Title: CHLRE_13g567450v5 (Uncharacterized protein), Chlamydomonas reinhardtii

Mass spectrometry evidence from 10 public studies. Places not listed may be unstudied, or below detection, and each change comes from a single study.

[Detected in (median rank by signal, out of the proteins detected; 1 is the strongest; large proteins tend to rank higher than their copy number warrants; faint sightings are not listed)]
- cultured cells	rank 690 of 3000 (8 studies, middle half 440 to 1000)

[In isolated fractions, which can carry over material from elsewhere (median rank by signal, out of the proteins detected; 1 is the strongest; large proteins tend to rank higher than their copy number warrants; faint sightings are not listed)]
- cultured cells, nucleus	rank 6 of 460 (1 study)
- cultured cells, thylakoids	rank 540 of 2200 (1 study)